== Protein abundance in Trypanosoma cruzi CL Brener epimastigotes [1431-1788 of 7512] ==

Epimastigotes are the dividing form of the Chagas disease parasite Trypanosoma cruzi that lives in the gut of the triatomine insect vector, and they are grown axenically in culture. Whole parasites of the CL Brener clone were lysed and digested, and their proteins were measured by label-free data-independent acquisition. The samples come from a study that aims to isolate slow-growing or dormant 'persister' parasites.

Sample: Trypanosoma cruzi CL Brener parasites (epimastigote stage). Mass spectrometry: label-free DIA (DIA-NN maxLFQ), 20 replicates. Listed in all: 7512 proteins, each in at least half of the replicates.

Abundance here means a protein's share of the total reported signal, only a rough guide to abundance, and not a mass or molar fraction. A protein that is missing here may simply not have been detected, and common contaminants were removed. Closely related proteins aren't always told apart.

Rank	Symbol	Protein	Abundance (ppm)	Seen in
1431	Tc00.1047053506945.30	CAS/CSE/importin domain protein, putative	89	20/20
1432	Tc00.1047053503653.20	Uncharacterized protein	89	20/20
1433	Tc00.1047053509229.90	C3H1-type domain-containing protein	89	20/20
1434	Tc00.1047053507583.20	Nucleolar protein, putative	89	20/20
1435	Tc00.1047053509967.60	Uncharacterized protein	89	20/20
1436	Tc00.1047053508173.180	NTF2-related export protein	88	20/20
1437	Tc00.1047053507677.160	Nodulin-like domain-containing protein	88	20/20
1438	Tc00.1047053510311.70	26S protease regulatory subunit, putative	88	20/20
1439	Tc00.1047053506479.50	rRNA biogenesis protein, putative	88	20/20
1440	Tc00.1047053511589.10	ATP synthase, putative	88	20/20
1441	Tc00.1047053509243.30	Calpain-like cysteine peptidase	88	20/20
1442	Tc00.1047053504149.110	GTP-binding protein, putative	88	20/20
1443	Tc00.1047053509769.80	Thioredoxin domain-containing protein	88	20/20
1444	Tc00.1047053511755.119	NAA35-like TPR repeats domain-containing protein	88	20/20
1445	Tc00.1047053508879.10	Uncharacterized protein	88	20/20
1446	Tc00.1047053506859.170	Uncharacterized protein	88	20/20
1447	Tc00.1047053506871.140	Cleavage and polyadenylation specificity factor, putative	88	20/20
1448	Tc00.1047053509453.79	EF-hand domain-containing protein	88	20/20
1449	Tc00.1047053510889.80	Serine/threonine-protein phosphatase	88	20/20
1450	Tc00.1047053508661.60	GPI transamidase component Tta2	88	20/20
1451	Tc00.1047053507739.110	Myosin IB heavy chain, putative	88	20/20
1452	Tc00.1047053509693.100	2-aminoethylphosphonate:pyruvateaminotransferase-like protein, putative	88	20/20
1453	Tc00.1047053506825.190	Uncharacterized protein	87	20/20
1454	Tc00.1047053511909.10	Fatty acyl-CoA reductase	87	20/20
1455	Tc00.1047053511127.100	Vacuolar transporter chaperone complex subunit 4	87	20/20
1456	Tc00.1047053506401.190	Uncharacterized protein	87	20/20
1457	Tc00.1047053508205.39	Dynein light chain	87	20/20
1458	Tc00.1047053510729.210	C3H1-type domain-containing protein	87	20/20
1459	Tc00.1047053508827.110	Leucine-rich repeat protein (LRRP), putative	87	20/20
1460	Tc00.1047053511727.120	ethanolamine-phosphate cytidylyltransferase	87	20/20
1461	Tc00.1047053509597.20	carbonic anhydrase	87	20/20
1462	Tc00.1047053508567.40	NAD(P)-binding domain-containing protein	87	20/20
1463	Tc00.1047053508699.10	DNA topoisomerase 2	87	20/20
1464	Tc00.1047053507019.140	CDC16, putative	87	20/20
1465	Tc00.1047053506629.130	Uncharacterized protein	87	20/20
1466	Tc00.1047053509063.30	Chaperonin HSP60, mitochondrial	87	20/20
1467	Tc00.1047053510955.10	SET domain-containing protein	87	20/20
1468	Tc00.1047053511903.290	Guanine nucleotide-binding protein subunit beta-like protein	87	20/20
1469	Tc00.1047053507629.39	peptidylprolyl isomerase	86	20/20
1470	Tc00.1047053506207.30	START domain-containing protein	86	20/20
1471	Tc00.1047053506925.530	ABC transporter, putative	86	20/20
1472	Tc00.1047053510149.140	RNA-binding protein, putative	86	20/20
1473	Tc00.1047053503893.30	Uncharacterized protein	86	20/20
1474	Tc00.1047053504867.20	ABC transporter, putative	86	20/20
1475	Tc00.1047053508727.9	CCR4-NOT transcription complex subunit 10	86	20/20
1476	Tc00.1047053506999.20	Nuclear pore complex protein	86	20/20
1477	Tc00.1047053510121.70	Major vault protein	86	20/20
1478	Tc00.1047053508463.20	Pentacotripeptide-repeat region of PRORP domain-containing protein	86	20/20
1479	Tc00.1047053511051.59	Thiamin pyrophosphokinase thiamin-binding domain-containing protein	86	20/20
1480	Tc00.1047053507483.20	EF-hand protein 5, putative	86	20/20
1481	Tc00.1047053509683.40	AB hydrolase-1 domain-containing protein	86	20/20
1482	Tc00.1047053510149.60	EF-hand domain-containing protein	86	20/20
1483	Tc00.1047053509349.20	Retrotransposon hot spot (RHS) protein, putative	85	20/20
1484	Tc00.1047053511827.100	Cysteine peptidase C (CPC), putative	85	20/20
1485	Tc00.1047053506357.110	30S ribosomal protein S8	85	20/20
1486	Tc00.1047053504157.120	Signal recognition particle receptor subunit beta	85	20/20
1487	Tc00.1047053509109.130	Protein tyrosine phosphatase PRL-1	85	20/20
1488	Tc00.1047053468941.9	ATP-dependent DEAD/H RNA helicase, putative	85	20/20
1489	Tc00.1047053507681.200	Serine carboxypeptidase S28, putative	85	20/20
1490	Tc00.1047053507027.50	Present in the outer mitochondrial membrane proteome 31	85	20/20
1491	Tc00.1047053503635.80	Uncharacterized protein	85	20/20
1492	Tc00.1047053506489.20	Monoglyceride lipase, putative	85	20/20
1493	Tc00.1047053511367.170	Vacuolar protein sorting-associated protein 35	85	20/20
1494	Tc00.1047053511649.70	Structural maintenance of chromosomes protein	85	20/20
1495	Tc00.1047053511807.200	Uncharacterized protein	84	20/20
1496	Tc00.1047053504147.80	Mitochondrial intermediate peptidase, putative	84	20/20
1497	Tc00.1047053511727.40	Ubiquitin-conjugating enzyme protein, putative	84	20/20
1498	Tc00.1047053509831.50	Intraflagellar transport protein IFT88, putative	84	20/20
1499	Tc00.1047053504153.20	Phosphoglycerate kinase	84	20/20
1500	Tc00.1047053507083.30	DNA-(apurinic or apyrimidinic site) endonuclease	84	20/20
1501	Tc00.1047053507793.10	Non-canonical E2 ubiquitin-conjugating enzyme C-terminal domain-containing protein	84	20/20
1502	Tc00.1047053503579.110	Pseudouridylate synthase I, putative	84	20/20
1503	Tc00.1047053506477.20	Vesicle-fusing ATPase	84	20/20
1504	Tc00.1047053508347.70	ELMO domain-containing protein	83	20/20
1505	Tc00.1047053506443.70	Glutathione-S-transferase/glutaredoxin, putative	83	20/20
1506	Tc00.1047053510329.10	Uncharacterized protein	83	20/20
1507	Tc00.1047053503607.4	Retrotransposon hot spot (RHS) protein, putative	83	20/20
1508	Tc00.1047053506287.140	Prefoldin subunit 3	83	20/20
1509	Tc00.1047053508837.74	Small GTP-binding protein Rab18, putative	83	20/20
1510	Tc00.1047053507895.124	DUF7759 domain-containing protein	83	20/20
1511	Tc00.1047053507907.50	Kinesin	83	20/20
1512	Tc00.1047053509505.40	Acyl-ACP thioesterase-like C-terminal domain-containing protein	83	20/20
1513	Tc00.1047053506625.100	Uncharacterized protein	83	20/20
1514	Tc00.1047053510535.10	Uncharacterized protein	83	20/20
1515	Tc00.1047053506999.140	Uncharacterized protein	82	20/20
1516	Tc00.1047053507019.80	PDZ domain-containing protein	82	20/20
1517	Tc00.1047053507081.120	Trans-sialidase	82	20/20
1518	Tc00.1047053508461.120	Non-canonical E2 ubiquitin-conjugating enzyme C-terminal domain-containing protein	82	20/20
1519	Tc00.1047053511065.10	STOP axonemal protein	82	20/20
1520	Tc00.1047053506405.140	Transmembrane 9 superfamily member	82	20/20
1521	Tc00.1047053506229.20	Uncharacterized protein	82	20/20
1522	Tc00.1047053510737.10	6-phosphogluconate dehydrogenase, decarboxylating	82	20/20
1523	Tc00.1047053508919.20	ER membrane protein complex subunit 2	82	20/20
1524	Tc00.1047053506317.10	ODAD1 central coiled coil region domain-containing protein	82	20/20
1525	Tc00.1047053506435.90	Inositol polyphosphate-related phosphatase domain-containing protein	82	20/20
1526	Tc00.1047053511589.160	Replication factor C, subunit 4, putative	82	20/20
1527	Tc00.1047053511821.100	Uncharacterized protein	82	20/20
1528	Tc00.1047053511643.20	Dihydroorotate dehydrogenase (fumarate)	82	20/20
1529	Tc00.1047053508461.19	FYVE-type domain-containing protein	81	20/20
1530	Tc00.1047053506247.150	Thioesterase domain-containing protein	81	20/20
1531	Tc00.1047053504057.97	Uncharacterized protein	81	20/20
1532	Tc00.1047053506989.70	Flagellar radial spoke protein-like, putative	81	20/20
1533	Tc00.1047053503595.10	Uncharacterized protein	81	20/20
1534	Tc00.1047053507517.50	Uncharacterized protein	81	20/20
1535	Tc00.1047053504203.60	DNA-J protein, putative	81	20/20
1536	Tc00.1047053505807.140	Protein YIPF	81	20/20
1537	Tc00.1047053506127.80	Adenylyltransferase and sulfurtransferase MOCS3 homolog	81	20/20
1538	Tc00.1047053511817.250	Uncharacterized protein	81	20/20
1539	Tc00.1047053508585.10	Thioredoxin domain-containing protein	81	20/20
1540	Tc00.1047053508409.130	Protein transport protein Sec24A, putative	81	20/20
1541	Tc00.1047053509065.9	Aldehyde dehydrogenase, putative	81	20/20
1542	Tc00.1047053511309.30	Hydrolase, alpha/beta fold family, putative	81	20/20
1543	Tc00.1047053508387.140	Uncharacterized protein	80	20/20
1544	Tc00.1047053507675.10	Uncharacterized protein	80	20/20
1545	Tc00.1047053508153.180	aspartyl aminopeptidase	80	20/20
1546	Tc00.1047053506337.210	Signal recognition particle receptor like protein, putative	80	20/20
1547	Tc00.1047053509695.90	IFT80/172/WDR35 TPR domain-containing protein	80	20/20
1548	Tc00.1047053504827.120	Uncharacterized protein	80	20/20
1549	Tc00.1047053503981.40	DnaJ chaperone protein, putative	80	20/20
1550	Tc00.1047053506301.30	Nucleoporin	80	20/20
1551	Tc00.1047053508807.10	ATP-dependent Clp protease subunit, heat shock protein 100, putative	80	20/20
1552	Tc00.1047053510087.90	Uncharacterized protein	80	20/20
1553	Tc00.1047053507709.120	Uncharacterized protein	80	20/20
1554	Tc00.1047053503529.20	Translation initiation factor beta propellor-like domain-containing protein	80	20/20
1555	Tc00.1047053508647.220	Mitochondrial RNA binding protein 1	80	20/20
1556	Tc00.1047053509379.10	Dihydrolipoamide dehydrogenase, putative	80	20/20
1557	Tc00.1047053509937.39	Mitochondrial import inner membrane translocase subunit TIM50	80	20/20
1558	Tc00.1047053504109.160	Electron transfer flavoprotein subunit beta	80	20/20
1559	Tc00.1047053504427.100	Uncharacterized protein	80	20/20
1560	Tc00.1047053510629.460	Mid2 domain-containing protein	79	20/20
1561	Tc00.1047053509219.20	Retrotransposon hot spot (RHS) protein, putative	79	20/20
1562	Tc00.1047053509979.100	Uncharacterized protein	79	20/20
1563	Tc00.1047053507093.170	U3 small nucleolar RNA-associated protein 13 C-terminal domain-containing protein	79	20/20
1564	Tc00.1047053510729.100	Uncharacterized protein	79	20/20
1565	Tc00.1047053509073.50	SNAP protein	79	20/20
1566	Tc00.1047053511589.180	Transmembrane protein	79	20/20
1567	Tc00.1047053509937.180	tyrosine--tRNA ligase	79	20/20
1568	Tc00.1047053506977.80	Uncharacterized protein	79	20/20
1569	Tc00.1047053510751.10	Ribonuclease, putative	79	20/20
1570	Tc00.1047053508153.120	Ubiquitin carboxyl-terminal hydrolase	79	20/20
1571	Tc00.1047053508323.20	Intraflagellar transport protein-like protein	79	20/20
1572	Tc00.1047053510797.20	Selenoprotein F/M domain-containing protein	79	20/20
1573	Tc00.1047053510123.60	60S ribosome subunit biogenesis protein NIP7 homolog	79	20/20
1574	Tc00.1047053508547.150	Uncharacterized protein	79	20/20
1575	Tc00.1047053507483.80	O-phosphoseryl-tRNA(Sec) selenium transferase	79	20/20
1576	Tc00.1047053508153.400	non-specific serine/threonine protein kinase	79	20/20
1577	Tc00.1047053507941.80	Uncharacterized protein	79	20/20
1578	Tc00.1047053511531.40	T-complex protein 1 subunit alpha	78	20/20
1579	Tc00.1047053509599.130	non-specific serine/threonine protein kinase	78	20/20
1580	Tc00.1047053506871.160	RNA guanylyltransferase, putative	78	20/20
1581	Tc00.1047053509267.110	CS domain-containing protein	78	20/20
1582	Tc00.1047053507911.30	Dispersed gene family protein 1 (DGF-1), putative	78	20/20
1583	Tc00.1047053511867.209	Dynein heavy chain, putative	78	20/20
1584	Tc00.1047053511821.30	Mu-adaptin 1, putative	78	20/20
1585	Tc00.1047053503975.50	Uncharacterized protein	78	20/20
1586	Tc00.1047053506435.410	uracil phosphoribosyltransferase	78	20/20
1587	Tc00.1047053506679.110	Dynein heavy chain, putative	78	20/20
1588	Tc00.1047053504203.4	Uncharacterized protein	78	20/20
1589	Tc00.1047053506933.24	Uncharacterized protein	78	20/20
1590	Tc00.1047053507711.90	Procyclic form surface glycoprotein, putative	78	20/20
1591	Tc00.1047053506247.340	Spindle assembly abnormal protein 6 N-terminal domain-containing protein	78	20/20
1592	Tc00.1047053507775.20	SET domain-containing protein	78	20/20
1593	Tc00.1047053511439.50	Metal-ion transporter, putative	78	20/20
1594	Tc00.1047053504109.110	Cleavage and polyadenylation specificity factor subunit 2	77	20/20
1595	Tc00.1047053503855.50	C-type lectin domain-containing protein	77	20/20
1596	Tc00.1047053506125.20	BAR domain-containing protein	77	20/20
1597	Tc00.1047053510661.40	AttH domain-containing protein	77	20/20
1598	Tc00.1047053509429.4	Retrotransposon hot spot (RHS) protein, putative	77	20/20
1599	Tc00.1047053506229.30	Uncharacterized protein	77	20/20
1600	Tc00.1047053508269.10	Uncharacterized protein	77	20/20
1601	Tc00.1047053510101.330	AB hydrolase-1 domain-containing protein	77	20/20
1602	Tc00.1047053511293.60	Kinesin, putative	77	20/20
1603	Tc00.1047053506625.110	DNA topoisomerase type IB small subunit, putative	77	20/20
1604	Tc00.1047053503991.10	(d)CMP kinase	76	20/20
1605	Tc00.1047053506211.220	Protein kinase, putative	76	20/20
1606	Tc00.1047053511625.50	Obg-like ATPase 1	76	20/20
1607	Tc00.1047053506883.30	GTP-binding protein, putative	76	20/20
1608	Tc00.1047053510089.190	Cilia- and flagella-associated protein 251	76	20/20
1609	Tc00.1047053511317.30	Regulator of nonsense transcripts 1, putative	76	20/20
1610	Tc00.1047053507927.100	Uncharacterized protein	76	20/20
1611	Tc00.1047053508815.160	ER lumen protein-retaining receptor	76	20/20
1612	Tc00.1047053510173.40	RNA-editing substrate-binding complex 6 protein domain-containing protein	76	20/20
1613	Tc00.1047053510181.20	Delta-6 fatty acid desaturase, putative	76	20/20
1614	Tc00.1047053509437.40	Heat shock protein DnaJ, putative	76	20/20
1615	Tc00.1047053506525.20	Protein transport protein sec13, putative	75	20/20
1616	Tc00.1047053506773.70	Transcription modulator/accessory protein, putative	75	20/20
1617	Tc00.1047053509601.90	Pyridoxal phosphate homeostasis protein	75	20/20
1618	Tc00.1047053503593.20	Uncharacterized protein	75	20/20
1619	Tc00.1047053509051.20	Amastin, putative	75	20/20
1620	Tc00.1047053507641.60	Aldehyde dehydrogenase, putative	75	20/20
1621	Tc00.1047053509757.30	Stress-inducible protein STI1-like, putative	75	20/20
1622	Tc00.1047053511141.20	Choline dehydrogenase, putative	75	20/20
1623	Tc00.1047053503449.14	Uncharacterized protein	75	20/20
1624	Tc00.1047053506789.130	Double-strand-break repair protein rad21 homolog, putative	75	20/20
1625	Tc00.1047053506355.150	Uncharacterized protein	75	20/20
1626	Tc00.1047053508257.220	Expression site-associated gene (ESAG-like) protein, putative	75	20/20
1627	Tc00.1047053504149.130	Large ribosomal subunit protein uL4m	75	20/20
1628	Tc00.1047053504111.20	Methionine aminopeptidase	75	20/20
1629	Tc00.1047053504043.10	CCR4-NOT transcription complex subunit 3	75	20/20
1630	Tc00.1047053506701.20	Bacterial surface antigen (D15) domain-containing protein	75	20/20
1631	Tc00.1047053509073.30	Ubiquitin hydrolase, putative	75	20/20
1632	Tc00.1047053511391.140	AP-2 complex subunit alpha	74	20/20
1633	Tc00.1047053508173.47	Autophagy-related protein	74	20/20
1634	Tc00.1047053506503.140	Extracellular receptor, putative	74	20/20
1635	Tc00.1047053508461.84	Nucleotide-diphospho-sugar transferase domain-containing protein	74	20/20
1636	Tc00.1047053509691.10	Post-transcriptional regulator MKT1 C-terminal domain-containing protein	74	20/20
1637	Tc00.1047053511725.160	HECT-type E3 ubiquitin transferase	74	20/20
1638	Tc00.1047053509641.50	Scaffold protein Nfu/NifU N-terminal domain-containing protein	74	19/20
1639	Tc00.1047053508569.90	RRM domain-containing protein	74	19/20
1640	Tc00.1047053508625.150	L-ribulokinase, putative	74	20/20
1641	Tc00.1047053507143.10	Signal peptidase complex subunit 3	74	20/20
1642	Tc00.1047053509049.40	Prefoldin subunit	74	20/20
1643	Tc00.1047053510241.110	Pescadillo homolog	74	20/20
1644	Tc00.1047053504069.20	Cytochrome C oxidase subunit VI, putative	74	20/20
1645	Tc00.1047053511527.70	Myosin heavy chain, putative	74	20/20
1646	Tc00.1047053506959.40	Enoyl-CoA hydratase/isomerase family protein, putative	74	20/20
1647	Tc00.1047053509979.150	Nitrilase, putative	74	20/20
1648	Tc00.1047053507929.10	Kinesin, putative	73	20/20
1649	Tc00.1047053508271.10	phenylalanine--tRNA ligase	73	20/20
1650	Tc00.1047053511301.70	peptidylprolyl isomerase	73	20/20
1651	Tc00.1047053508809.40	Uncharacterized protein	73	20/20
1652	Tc00.1047053506567.70	3-oxoacyl-[acyl-carrier-protein] reductase	73	20/20
1653	Tc00.1047053508169.50	SET domain-containing protein	73	20/20
1654	Tc00.1047053505647.40	Endoribonuclease L-PSP (Pb5), putative	73	20/20
1655	Tc00.1047053510431.220	Histone-binding protein RBBP4-like N-terminal domain-containing protein	73	20/20
1656	Tc00.1047053424123.40	RNA-binding protein, putative	73	20/20
1657	Tc00.1047053510311.170	Uncharacterized protein	73	20/20
1658	Tc00.1047053504075.10	RNA uridylyltransferase	73	20/20
1659	Tc00.1047053510357.130	Uncharacterized protein	73	20/20
1660	Tc00.1047053509207.40	Tripartite attachment complex protein 102	73	20/20
1661	Tc00.1047053506399.70	Thioredoxin-like fold domain-containing protein	73	20/20
1662	Tc00.1047053510351.130	Uncharacterized protein	73	20/20
1663	Tc00.1047053508647.210	Dynein arm light chain, putative	73	20/20
1664	Tc00.1047053508515.20	Protein translation factor SUI1 homolog, putative	73	20/20
1665	Tc00.1047053511725.190	Vacuolar protein sorting-associated protein 29	73	20/20
1666	Tc00.1047053506605.40	VWFA domain-containing protein	73	20/20
1667	Tc00.1047053509287.20	non-specific serine/threonine protein kinase	72	20/20
1668	Tc00.1047053510101.300	Sister chromatid cohesion protein	72	20/20
1669	Tc00.1047053508479.330	BRO1 domain-containing protein	72	20/20
1670	Tc00.1047053508479.350	Uncharacterized protein	72	20/20
1671	Tc00.1047053510513.40	Swiss Army Knife RNA repair protein HAD domain-containing protein	72	20/20
1672	Tc00.1047053503835.30	Alpha N-terminal protein methyltransferase 1	72	20/20
1673	Tc00.1047053508815.50	Uncharacterized protein	72	20/20
1674	Tc00.1047053507849.50	Cysteine proteinase, putative	72	20/20
1675	Tc00.1047053511015.20	Ribosomal protein S29, putative	72	20/20
1676	Tc00.1047053510187.190	Vacuolar protein sorting-associated protein, putative	72	20/20
1677	Tc00.1047053504147.30	Uncharacterized protein	72	20/20
1678	Tc00.1047053510763.30	Short-chain dehydrogenase	72	20/20
1679	Tc00.1047053509713.10	Nodulin-like domain-containing protein	72	20/20
1680	Tc00.1047053510519.70	Mitochondrial RNA binding complex 1 subunit	72	20/20
1681	Tc00.1047053507083.10	Uncharacterized protein	72	20/20
1682	Tc00.1047053509207.50	tRNA-binding domain-containing protein	72	20/20
1683	Tc00.1047053506357.199	Uncharacterized protein	72	20/20
1684	Tc00.1047053507897.30	non-specific serine/threonine protein kinase	72	20/20
1685	Tc00.1047053511821.110	Translation initiation factor IF-2, chloroplastic	72	20/20
1686	Tc00.1047053511809.60	Nucleoporin	71	20/20
1687	Tc00.1047053510105.250	Membrane-bound acid phosphatase 2, putative	71	20/20
1688	Tc00.1047053510901.210	Uncharacterized protein	71	20/20
1689	Tc00.1047053506925.70	Epsin, putative	71	20/20
1690	Tc00.1047053506945.320	Uncharacterized protein	71	20/20
1691	Tc00.1047053506779.170	Haloacid dehalogenase hydrolase, putative	71	20/20
1692	Tc00.1047053511111.20	Uncharacterized protein	71	20/20
1693	Tc00.1047053508719.70	Flagellum targeting protein kharon1	71	20/20
1694	Tc00.1047053510659.130	tRNA wybutosine-synthesizing protein 4	71	20/20
1695	Tc00.1047053507933.10	Plectin	71	20/20
1696	Tc00.1047053511287.90	Ribosome biogenesis protein, putative	71	20/20
1697	Tc00.1047053506337.130	Uncharacterized protein	71	20/20
1698	Tc00.1047053509463.41	Retrotransposon hot spot (RHS) protein, putative	71	20/20
1699	Tc00.1047053506247.380	Uncharacterized protein	71	20/20
1700	Tc00.1047053508975.20	Bms1-type G domain-containing protein	71	20/20
1701	Tc00.1047053506201.170	Flagellar attachment zone protein 1	71	20/20
1702	Tc00.1047053510123.50	Complex 1 LYR protein domain-containing protein	71	20/20
1703	Tc00.1047053508231.190	ABC transporter, putative	71	20/20
1704	Tc00.1047053504147.99	Uncharacterized protein	71	20/20
1705	Tc00.1047053511245.230	Cilia- and flagella-associated protein 263	71	20/20
1706	Tc00.1047053509951.49	DNA-directed RNA polymerase	71	20/20
1707	Tc00.1047053503663.20	BRO1 domain-containing protein	71	20/20
1708	Tc00.1047053506709.30	MPN domain-containing protein	71	20/20
1709	Tc00.1047053503597.10	Homoserine kinase, putative	71	20/20
1710	Tc00.1047053506945.260	Uncharacterized protein	71	20/20
1711	Tc00.1047053509623.19	AP complex subunit sigma	71	20/20
1712	Tc00.1047053506581.60	Uncharacterized protein	71	20/20
1713	Tc00.1047053508461.320	PRP8 protein homologue, putative	70	20/20
1714	Tc00.1047053510181.50	Nuclear pore protein	70	20/20
1715	Tc00.1047053503967.10	Uncharacterized protein	70	20/20
1716	Tc00.1047053510187.250	Dynein light chain	70	20/20
1717	Tc00.1047053511289.70	ADP/ATP translocase	70	20/20
1718	Tc00.1047053510879.190	EF-hand domain-containing protein	70	20/20
1719	Tc00.1047053511729.50	Uncharacterized protein	70	20/20
1720	Tc00.1047053506629.220	Isobutyryl-CoA dehydrogenase, mitochondrial	70	20/20
1721	Tc00.1047053508277.150	DNA sliding clamp PCNA	70	20/20
1722	Tc00.1047053507063.100	DNA polymerase	70	20/20
1723	Tc00.1047053504147.330	Nucleoporin	70	20/20
1724	Tc00.1047053503513.10	non-specific serine/threonine protein kinase	70	20/20
1725	Tc00.1047053503833.50	Uncharacterized protein	70	20/20
1726	Tc00.1047053504071.30	AMP-dependent synthetase/ligase domain-containing protein	70	20/20
1727	Tc00.1047053506953.30	non-specific serine/threonine protein kinase	70	20/20
1728	Tc00.1047053506825.210	Damage-control phosphatase ARMT1-like metal-binding domain-containing protein	70	20/20
1729	Tc00.1047053511865.80	Uncharacterized protein	69	20/20
1730	Tc00.1047053511301.120	AAA+ ATPase domain-containing protein	69	20/20
1731	Tc00.1047053511217.120	Cyclophilin, putative	69	20/20
1732	Tc00.1047053504125.60	Kinesin-like protein	69	20/20
1733	Tc00.1047053509011.50	TerD domain-containing protein	69	20/20
1734	Tc00.1047053508643.20	Transmembrane protein	69	20/20
1735	Tc00.1047053509271.10	Trans-sialidase, putative	69	20/20
1736	Tc00.1047053508355.260	60S acidic ribosomal protein P0	69	20/20
1737	Tc00.1047053508699.20	Uncharacterized protein	69	20/20
1738	Tc00.1047053506781.50	Dispersed gene family protein 1 (DGF-1), putative	69	20/20
1739	Tc00.1047053445281.9	Calpain-like cysteine peptidase, putative	69	20/20
1740	Tc00.1047053503571.19	FLA1-binding protein	69	20/20
1741	Tc00.1047053507031.100	Uncharacterized protein	69	20/20
1742	Tc00.1047053510755.80	Trans-sialidase	69	20/20
1743	Tc00.1047053508891.30	Uncharacterized protein	69	20/20
1744	Tc00.1047053509965.190	DREV methyltransferase, putative	69	20/20
1745	Tc00.1047053503419.50	RNA-binding protein RGGm, putative	69	20/20
1746	Tc00.1047053509179.150	ubiquitinyl hydrolase 1	69	20/20
1747	Tc00.1047053506729.50	J domain-containing protein	69	20/20
1748	Tc00.1047053508649.20	CCR4-NOT transcription complex subunit 11	69	20/20
1749	Tc00.1047053503449.30	Clathrin coat assembly protein, putative	68	20/20
1750	Tc00.1047053508857.70	FAD/NAD(P)-binding domain-containing protein	68	20/20
1751	Tc00.1047053506885.20	PRORP domain-containing protein	68	20/20
1752	Tc00.1047053402863.9	Dynein heavy chain, putative	68	20/20
1753	Tc00.1047053510329.90	C-8 sterol isomerase, putative	68	20/20
1754	Tc00.1047053509801.10	Serine/threonine-protein phosphatase 4 regulatory subunit 1	68	20/20
1755	Tc00.1047053506947.10	Nodulin-like domain-containing protein	68	20/20
1756	Tc00.1047053507107.40	Enoyl-CoA delta isomerase 1, mitochondrial	68	20/20
1757	Tc00.1047053506595.149	Retrotransposon hot spot (RHS) protein, putative	68	20/20
1758	Tc00.1047053507757.70	Dihydrolipoamide dehydrogenase, putative	68	20/20
1759	Tc00.1047053509167.60	Meiosis-specific nuclear structural protein 1	68	20/20
1760	Tc00.1047053503955.40	Trans-sialidase, putative	68	20/20
1761	Tc00.1047053507033.20	Histone H3 variant, putative	68	20/20
1762	Tc00.1047053503923.20	Thioredoxin domain-containing protein	68	20/20
1763	Tc00.1047053510265.40	RRM domain-containing protein	68	20/20
1764	Tc00.1047053509795.60	TRUD domain-containing protein	67	20/20
1765	Tc00.1047053509611.150	Uncharacterized protein	67	20/20
1766	Tc00.1047053504257.70	valine--tRNA ligase	67	20/20
1767	Tc00.1047053507715.40	GTP-binding elongation factor Tu family, putative	67	20/20
1768	Tc00.1047053511109.130	Heterogeneous nuclear ribonucleoprotein H/F, putative	67	20/20
1769	Tc00.1047053506407.70	Uncharacterized protein	67	20/20
1770	Tc00.1047053506337.70	oxoglutarate dehydrogenase (succinyl-transferring)	67	20/20
1771	Tc00.1047053503449.20	Copper homeostasis protein cutC homolog	67	20/20
1772	Tc00.1047053509551.140	SET domain-containing protein	67	20/20
1773	Tc00.1047053507963.79	Nucleosome assembly protein, putative	67	20/20
1774	Tc00.1047053510313.20	Uncharacterized protein	67	20/20
1775	Tc00.1047053509779.40	Uncharacterized protein	67	20/20
1776	Tc00.1047053506177.20	Lectin, putative	67	20/20
1777	Tc00.1047053506123.20	Uncharacterized protein	67	20/20
1778	Tc00.1047053509037.40	Eukaryotic translation initiation factor 4E, putative	67	20/20
1779	Tc00.1047053510431.110	PH domain-containing protein	67	20/20
1780	Tc00.1047053511807.290	SEP domain-containing protein	67	20/20
1781	Tc00.1047053506355.160	RanBD1 domain-containing protein	67	20/20
1782	Tc00.1047053504213.40	Uncharacterized protein	67	20/20
1783	Tc00.1047053511717.90	mannose-6-phosphate isomerase	67	20/20
1784	Tc00.1047053509109.110	Las1-like	67	20/20
1785	Tc00.1047053510101.450	Uncharacterized protein	66	20/20
1786	Tc00.1047053509213.130	Autophagocytosis associated protein, putative	66	20/20
1787	Tc00.1047053505939.30	Uncharacterized protein	66	20/20
1788	Tc00.1047053506529.470	Uncharacterized protein	66	20/20